Title: Arabidopsis thaliana SCPL40 (Serine carboxypeptidase-like 40) [Q0WRX3]

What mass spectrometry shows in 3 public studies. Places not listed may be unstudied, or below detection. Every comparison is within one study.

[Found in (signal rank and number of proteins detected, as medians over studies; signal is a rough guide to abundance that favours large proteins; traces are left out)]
root | #2600 of 6400 (2 studies, 960 to 4300)
seedling | #3000 of 5000 (1 study)

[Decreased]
whole seedlings of Arabidopsis thaliana Col-0 grown 3 days in the dark; 24 h white light vs 0 h (etiolated): 1.6x (n=3)
whole seedlings of Arabidopsis thaliana Col-0 grown 3 days in the dark; 48 h white light vs 0 h (etiolated): 2.3x (n=3)
whole seedlings of Arabidopsis thaliana Col-0 grown 3 days in the dark; 72 h white light vs 0 h (etiolated): 3.8x (n=3)
whole seedlings of Arabidopsis thaliana Col-0 grown 3 days in the dark; 96 h white light vs 0 h (etiolated): 3.4x (n=3)